Title: PA4523 (DUF1631 domain-containing protein) in Pseudomonas aeruginosa [Q9HVQ1]

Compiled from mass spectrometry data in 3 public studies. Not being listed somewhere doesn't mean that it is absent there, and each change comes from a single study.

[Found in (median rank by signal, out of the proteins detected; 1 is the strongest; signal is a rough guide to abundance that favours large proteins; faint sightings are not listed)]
cultured cells (Pseudomonas aeruginosa with Pseudomonas phage WCHPA-P1) | #2200 of 3400 (1 study)
cultured cells | #2200 of 3300 (1 study)
cultured cells (Pseudomonas aeruginosa with Pseudomonas phage phiKZ) | #2200 of 3300 (1 study)

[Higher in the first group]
oxaborole-resistant mutant 7 vs wild type, in Pseudomonas aeruginosa cultured in LB medium to early stationary phase: 1.7-fold (n=4)